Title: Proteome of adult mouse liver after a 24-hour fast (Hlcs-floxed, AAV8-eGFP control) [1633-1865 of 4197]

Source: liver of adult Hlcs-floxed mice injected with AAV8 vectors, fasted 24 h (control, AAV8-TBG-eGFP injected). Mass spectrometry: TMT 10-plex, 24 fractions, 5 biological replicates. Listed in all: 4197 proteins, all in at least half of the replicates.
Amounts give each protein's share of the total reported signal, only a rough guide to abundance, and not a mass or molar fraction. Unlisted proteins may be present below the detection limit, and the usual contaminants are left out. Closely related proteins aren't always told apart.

1633. Thumpd1 THUMP domain-containing protein 1; 100 ppm
1634. Ugt1a6 UDP-glucuronosyltransferase 1A6; 100 ppm
1635. Chmp2a Charged multivesicular body protein 2a; 100 ppm
1636. Copz1 Coatomer subunit zeta-1; 100 ppm
1637. Smap1 Stromal membrane-associated protein 1; 100 ppm
1638. Baiap2l1 BAR/IMD domain-containing adapter protein 2-like 1; 100 ppm
1639. Ap1m1 AP-1 complex subunit mu-1; 100 ppm
1640. Parp3 Protein mono-ADP-ribosyltransferase PARP3; 100 ppm
1641. Fscn1 Fascin; 100 ppm
1642. Zc3hav1 zinc finger CCCH-type antiviral protein 1 isoform 3; 100 ppm
1643. XP_036015163.1 twinfilin-1 isoform X1; 100 ppm
1644. Zranb2 Zinc finger Ran-binding domain-containing protein 2; 100 ppm
1645. Rps24 Small ribosomal subunit protein eS24; 100 ppm
1646. Npepps Puromycin-sensitive aminopeptidase; 100 ppm
1647. Acox3 peroxisomal acyl-coenzyme A oxidase 3 isoform X2; 100 ppm
1648. Sdf2l1 Stromal cell-derived factor 2-like protein 1; 100 ppm
1649. Fcgrt IgG receptor FcRn large subunit p51 isoform 2 precursor; 100 ppm
1650. Ptpmt1 Phosphatidylglycerophosphatase and protein-tyrosine phosphatase 1; 100 ppm
1651. Grn Progranulin; 100 ppm
1652. Smap Small acidic protein; 100 ppm
1653. C4bpa C4b-binding protein; 100 ppm
1654. Coro1c Coronin-1C; 100 ppm
1655. Mta2 Metastasis-associated protein MTA2; 100 ppm
1656. Usp15 Ubiquitin carboxyl-terminal hydrolase 15; 100 ppm
1657. Phyhd1 Phytanoyl-CoA dioxygenase domain-containing protein 1; 100 ppm
1658. Acss3 Acyl-CoA synthetase short-chain family member 3, mitochondrial; 100 ppm
1659. Psmd7 26S proteasome non-ATPase regulatory subunit 7; 100 ppm
1660. NP_001351082.1 CDGSH iron-sulfur domain-containing protein 3, mitochondrial isoform 1; 100 ppm
1661. Cpped1 Serine/threonine-protein phosphatase CPPED1; 100 ppm
1662. Aarsd1 Alanyl-tRNA editing protein Aarsd1; 100 ppm
1663. Slc16a1 Monocarboxylate transporter 1; 100 ppm
1664. XP_036015098.1 oxidation resistance protein 1 isoform X2; 100 ppm
1665. XP_006514571.1 RNA-binding protein EWS isoform X1; 100 ppm
1666. Cyfip1 Cytoplasmic FMR1-interacting protein 1; 100 ppm
1667. Matr3 Matrin-3; 100 ppm
1668. Cd9 CD9 antigen; 100 ppm
1669. Fads2 Acyl-CoA 6-desaturase; 100 ppm
1670. Oxsr1 Serine/threonine-protein kinase OSR1; 100 ppm
1671. Nags N-acetylglutamate synthase, mitochondrial; 100 ppm
1672. Mcee Methylmalonyl-CoA epimerase, mitochondrial; 100 ppm
1673. Rpl35 Large ribosomal subunit protein uL29; 100 ppm
1674. Emc1 ER membrane protein complex subunit 1; 100 ppm
1675. Dag1 Dystroglycan 1; 100 ppm
1676. Gpatch8 G patch domain-containing protein 8; 100 ppm
1677. XP_011244850.1 perilipin-4 isoform X4; 100 ppm
1678. Psmd5 26S proteasome non-ATPase regulatory subunit 5; 100 ppm
1679. Eps15 epidermal growth factor receptor substrate 15 isoform X1; 100 ppm
1680. Aifm2 Ferroptosis suppressor protein 1; 100 ppm
1681. Ero1b ERO1-like protein beta isoform X1; 100 ppm
1682. Enpp3 Ectonucleotide pyrophosphatase/phosphodiesterase family member 3; 100 ppm
1683. Serbp1 SERPINE1 mRNA-binding protein 1; 100 ppm
1684. Nae1 NEDD8-activating enzyme E1 regulatory subunit; 100 ppm
1685. Npc2 NPC intracellular cholesterol transporter 2; 100 ppm
1686. Pgp Glycerol-3-phosphate phosphatase; 100 ppm
1687. Aspscr1 Tether containing UBX domain for GLUT4; 100 ppm
1688. Nub1 NEDD8 ultimate buster 1 isoform 1; 100 ppm
1689. Mapre1 Microtubule-associated protein RP/EB family member 1; 100 ppm
1690. Diaph1 protein diaphanous homolog 1 isoform 1; 100 ppm
1691. Dnaja3 DnaJ homolog subfamily A member 3, mitochondrial; 100 ppm
1692. Srp9 Signal recognition particle 9 kDa protein; 100 ppm
1693. Rigi Antiviral innate immune response receptor RIG-I; 100 ppm
1694. Dctn3 Dynactin subunit 3; 99 ppm
1695. Pepd Xaa-Pro dipeptidase; 99 ppm
1696. Sirt5 NAD-dependent protein deacylase sirtuin-5, mitochondrial isoform X1; 99 ppm
1697. XP_036009129.1 39S ribosomal protein L48, mitochondrial isoform X1; 99 ppm
1698. Abhd6 Monoacylglycerol lipase ABHD6; 99 ppm
1699. Fus RNA-binding protein FUS; 99 ppm
1700. Sar1a GTP-binding protein SAR1a isoform X1; 99 ppm
1701. Otub1 Ubiquitin thioesterase OTUB1; 99 ppm
1702. Serhl Serine hydrolase-like protein; 99 ppm
1703. Sf1 Splicing factor 1; 99 ppm
1704. Hdgfl2 Hepatoma-derived growth factor-related protein 2; 98 ppm
1705. Ddt D-dopachrome decarboxylase; 98 ppm
1706. NP_001343979.1 heme oxygenase 2 isoform 2; 98 ppm
1707. Chmp1a Charged multivesicular body protein 1a; 98 ppm
1708. Ist1 IST1 homolog; 98 ppm
1709. Mrpl58 Large ribosomal subunit protein mL62; 98 ppm
1710. XP_036015865.1 39S ribosomal protein L39, mitochondrial isoform X3; 98 ppm
1711. Lims1 LIM and senescent cell antigen-like-containing domain protein 1 isoform X1; 98 ppm
1712. Ada Adenosine deaminase; 98 ppm
1713. XP_006505414.3 caldesmon isoform X4; 98 ppm
1714. Hcls1 Hematopoietic lineage cell-specific protein; 98 ppm
1715. Tmpo Lamina-associated polypeptide 2, isoforms beta/delta/epsilon/gamma; 98 ppm
1716. Psmb10 Proteasome subunit beta type-10; 98 ppm
1717. Cnn3 Calponin-3; 98 ppm
1718. Slc10a1 Hepatic sodium/bile acid cotransporter; 98 ppm
1719. Tubb2a Tubulin beta-2A chain; 98 ppm
1720. Mrps5 Small ribosomal subunit protein uS5m; 98 ppm
1721. Acot13 Acyl-coenzyme A thioesterase 13; 98 ppm
1722. XP_006532335.2 hepatocyte growth factor-regulated tyrosine kinase substrate isoform X3; 97 ppm
1723. Plbd2 Putative phospholipase B-like 2; 97 ppm
1724. Cyp2c37 Cytochrome P450 2C37; 97 ppm
1725. Snrnp70 U1 small nuclear ribonucleoprotein 70 kDa; 97 ppm
1726. Magohb Protein mago nashi homolog 2; 97 ppm
1727. Mgam maltase-glucoamylase, intestinal isoform X1; 97 ppm
1728. XP_006526173.1 transcription elongation regulator 1 isoform X1; 97 ppm
1729. Mob4 MOB-like protein phocein; 97 ppm
1730. XP_006518849.1 metal cation symporter ZIP14 isoform X2; 96 ppm
1731. Stam Signal transducing adapter molecule 1; 96 ppm
1732. Mylk myosin light chain kinase, smooth muscle; 96 ppm
1733. Mrpl57 Large ribosomal subunit protein mL63; 96 ppm
1734. Dnajc11 DnaJ homolog subfamily C member 11; 96 ppm
1735. Krt90 uncharacterized protein LOC239673; 96 ppm
1736. Atad3a ATPase family AAA domain-containing protein 3A; 96 ppm
1737. Nucb1 Nucleobindin-1; 96 ppm
1738. Hdhd2 Haloacid dehalogenase-like hydrolase domain-containing protein 2; 96 ppm
1739. Tgoln1 Trans-Golgi network integral membrane protein 1; 96 ppm
1740. Vapa Vesicle-associated membrane protein-associated protein A; 96 ppm
1741. Stat6 Signal transducer and transcription activator 6; 96 ppm
1742. Hdac1 Histone deacetylase 1; 96 ppm
1743. Acot1 Acyl-coenzyme A thioesterase 1; 96 ppm
1744. Arsb Arylsulfatase B; 96 ppm
1745. Arl6ip5 PRA1 family protein 3; 95 ppm
1746. XP_030107294.1 E3 ubiquitin-protein ligase HUWE1 isoform X1; 95 ppm
1747. Srr Serine racemase; 95 ppm
1748. Mrpl49 Large ribosomal subunit protein mL49; 95 ppm
1749. XP_006540682.1 growth arrest-specific protein 2 isoform X1; 95 ppm
1750. Rps25 Small ribosomal subunit protein eS25; 95 ppm
1751. Hnrnpa0 Heterogeneous nuclear ribonucleoprotein A0; 95 ppm
1752. Lcat Phosphatidylcholine-sterol acyltransferase; 95 ppm
1753. Ptges2 Prostaglandin E synthase 2; 95 ppm
1754. G3bp2 Ras GTPase-activating protein-binding protein 2; 95 ppm
1755. Atg3 Ubiquitin-like-conjugating enzyme ATG3; 94 ppm
1756. Rwdd1 RWD domain-containing protein 1; 94 ppm
1757. Erc1 ELKS/Rab6-interacting/CAST family member 1 isoform X1; 94 ppm
1758. Vps36 Vacuolar protein-sorting-associated protein 36; 94 ppm
1759. Mrps31 Small ribosomal subunit protein mS31; 94 ppm
1760. Ndufb7 NADH dehydrogenase [ubiquinone] 1 beta subcomplex subunit 7; 94 ppm
1761. Rbbp9 Serine hydrolase RBBP9; 94 ppm
1762. Ppil1 Peptidyl-prolyl cis-trans isomerase-like 1; 94 ppm
1763. XP_017171930.1 kinesin-like protein KIF21A isoform X1; 94 ppm
1764. Celf1 CUGBP Elav-like family member 1 isoform X1; 94 ppm
1765. Serping1 Plasma protease C1 inhibitor; 94 ppm
1766. XP_006532112.1 V-type proton ATPase 116 kDa subunit a1 isoform X1; 94 ppm
1767. Csrp3 Cysteine and glycine-rich protein 3; 93 ppm
1768. Cul4b Cullin-4B; 93 ppm
1769. Csnk2b casein kinase II subunit beta isoform 1; 93 ppm
1770. Abhd11 sn-1-specific diacylglycerol lipase ABHD11; 93 ppm
1771. Gstm4 Glutathione S-transferase Mu 4; 93 ppm
1772. Nmral1 NmrA-like family domain-containing protein 1; 93 ppm
1773. Necap1 Adaptin ear-binding coat-associated protein 1; 93 ppm
1774. Serpina3n serine protease inhibitor A3N precursor; 93 ppm
1775. Pir Pirin; 92 ppm
1776. XP_006512866.1 HBS1-like protein isoform X1; 92 ppm
1777. Timm9 Mitochondrial import inner membrane translocase subunit Tim9; 92 ppm
1778. Nmi N-myc-interactor; 92 ppm
1779. Parp1 poly; 92 ppm
1780. Mrpl2 Large ribosomal subunit protein uL2m; 92 ppm
1781. Serpind1 Heparin cofactor 2; 92 ppm
1782. Arpp19 cAMP-regulated phosphoprotein 19 isoform 2; 92 ppm
1783. Fcgr2 Low affinity immunoglobulin gamma Fc region receptor II; 92 ppm
1784. Urad 2-oxo-4-hydroxy-4-carboxy-5-ureidoimidazoline decarboxylase; 91 ppm
1785. XP_006499275.1 182 kDa tankyrase-1-binding protein isoform X1; 91 ppm
1786. Snx3 sorting nexin-3; 91 ppm
1787. Tmx1 Thioredoxin-related transmembrane protein 1; 91 ppm
1788. XP_006535505.1 YTH domain-containing family protein 3 isoform X1; 91 ppm
1789. Kdsr 3-ketodihydrosphingosine reductase; 91 ppm
1790. Rbm47 RNA-binding protein 47; 91 ppm
1791. Prmt5 Protein arginine N-methyltransferase 5; 91 ppm
1792. Igbp1 Immunoglobulin-binding protein 1; 91 ppm
1793. Mrpl13 Large ribosomal subunit protein uL13m; 91 ppm
1794. Paip1 Polyadenylate-binding protein-interacting protein 1; 91 ppm
1795. Gfra1 GDNF family receptor alpha-1; 91 ppm
1796. Pgrmc2 Membrane-associated progesterone receptor component 2; 91 ppm
1797. Mrps15 Small ribosomal subunit protein uS15m; 91 ppm
1798. XP_006526679.3 caspase-7 isoform X1; 90 ppm
1799. Srsf5 serine/arginine-rich splicing factor 5 isoform X1; 90 ppm
1800. Aamp angio-associated migratory cell protein isoform 1; 90 ppm
1801. Ifi35 Interferon-induced 35 kDa protein homolog; 90 ppm
1802. Snap47 Synaptosomal-associated protein 47; 90 ppm
1803. Arl8b ADP-ribosylation factor-like protein 8B; 90 ppm
1804. Srp14 Signal recognition particle 14 kDa protein; 90 ppm
1805. Rbks Ribokinase; 90 ppm
1806. Atp5f1d ATP synthase F(1) complex subunit delta, mitochondrial; 90 ppm
1807. Ufl1 E3 UFM1-protein ligase 1; 90 ppm
1808. Aldoa Fructose-bisphosphate aldolase A; 90 ppm
1809. Purb Transcriptional regulator protein Pur-beta; 90 ppm
1810. Ttr Transthyretin; 89 ppm
1811. Rplp1 Large ribosomal subunit protein P1; 89 ppm
1812. Snrpa1 U2 small nuclear ribonucleoprotein A'; 89 ppm
1813. Csk Tyrosine-protein kinase CSK; 89 ppm
1814. Mrpl9 Large ribosomal subunit protein bL9m; 89 ppm
1815. XP_006534368.1 dual specificity protein phosphatase 3 isoform X1; 89 ppm
1816. Chmp1b1 Charged multivesicular body protein 1B1; 89 ppm
1817. Tor1aip2 Torsin-1A-interacting protein 2; 89 ppm
1818. Acp5 Tartrate-resistant acid phosphatase type 5; 89 ppm
1819. Snx9 Sorting nexin-9; 88 ppm
1820. Cul5 Cullin-5; 88 ppm
1821. XP_017177593.1 protein-glucosylgalactosylhydroxylysine glucosidase isoform X1; 88 ppm
1822. Sult1b1 Sulfotransferase 1B1; 88 ppm
1823. Rsu1 ras suppressor protein 1; 88 ppm
1824. Stat1 signal transducer and activator of transcription 1 isoform 1; 88 ppm
1825. Igfbp4 Insulin-like growth factor-binding protein 4; 87 ppm
1826. Dhrs7b Dehydrogenase/reductase SDR family member 7B; 87 ppm
1827. Esyt1 Extended synaptotagmin-1; 87 ppm
1828. Mtif2 Translation initiation factor IF-2, mitochondrial; 87 ppm
1829. XP_006512769.1 utrophin isoform X1; 87 ppm
1830. Mrpl15 Large ribosomal subunit protein uL15m; 87 ppm
1831. Coro7 Coronin-7; 87 ppm
1832. NP_001356064.1 galactose-1-phosphate uridylyltransferase isoform 3; 87 ppm
1833. Faf2 FAS-associated factor 2; 87 ppm
1834. Dnajc2 DnaJ homolog subfamily C member 2; 87 ppm
1835. Atp5if1 ATPase inhibitor, mitochondrial isoform X1; 87 ppm
1836. Acin1 Apoptotic chromatin condensation inducer in the nucleus; 86 ppm
1837. NP_001360987.1 stromal interaction molecule 1 isoform 2 precursor; 86 ppm
1838. Memo1 Protein MEMO1; 86 ppm
1839. Efhd2 EF-hand domain-containing protein D2; 86 ppm
1840. Clpb caseinolytic peptidase B protein homolog isoform X1; 86 ppm
1841. Clic1 Chloride intracellular channel protein 1; 86 ppm
1842. Gabarap Gamma-aminobutyric acid receptor-associated protein; 86 ppm
1843. Ibtk Inhibitor of Bruton tyrosine kinase; 86 ppm
1844. Gm2a Ganglioside GM2 activator; 86 ppm
1845. Cops2 COP9 signalosome complex subunit 2; 86 ppm
1846. Ipo5 importin-5 isoform X1; 86 ppm
1847. Eftud2 116 kDa U5 small nuclear ribonucleoprotein component; 86 ppm
1848. Bccip BRCA2 and CDKN1A-interacting protein; 85 ppm
1849. XP_011245108.1 gamma-soluble NSF attachment protein isoform X1; 85 ppm
1850. Zfand6 AN1-type zinc finger protein 6; 85 ppm
1851. Sult2a3 sulfotransferase family 2A member 1 family member; 85 ppm
1852. Tcof1 treacle protein isoform 1; 85 ppm
1853. Vbp1 Prefoldin subunit 3; 85 ppm
1854. Sf3a2 splicing factor 3A subunit 2; 85 ppm
1855. Snrpd3 Small nuclear ribonucleoprotein Sm D3; 85 ppm
1856. Rpl37 Large ribosomal subunit protein eL37; 85 ppm
1857. Tmlhe Trimethyllysine dioxygenase, mitochondrial; 85 ppm
1858. Snrpa U1 small nuclear ribonucleoprotein A; 85 ppm
1859. Sntb1 Beta-1-syntrophin; 85 ppm
1860. Set Protein SET; 85 ppm
1861. XP_036009357.1 transmembrane protein 135 isoform X3; 85 ppm
1862. Mrps28 Small ribosomal subunit protein bS1m; 85 ppm
1863. Arfgap1 ADP-ribosylation factor GTPase-activating protein 1 isoform X1; 85 ppm
1864. Capza2 F-actin-capping protein subunit alpha-2; 85 ppm
1865. Scamp1 Secretory carrier-associated membrane protein 1; 84 ppm